Sus scrofa TUSC3 – Tumor suppressor candidate 3

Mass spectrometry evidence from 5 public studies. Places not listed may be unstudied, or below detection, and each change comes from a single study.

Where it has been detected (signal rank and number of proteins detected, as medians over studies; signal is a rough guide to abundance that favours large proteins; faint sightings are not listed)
- anterior pituitary cells [#1700 of 6400 (1 study)]
- pituitary gland [#1900 of 6400 (1 study)]
- granulosa cells [#1700 of 3700 (2 studies, 1400 to 1900)]
- pancreatic ductal organoids [#3900 of 8300 (1 study)]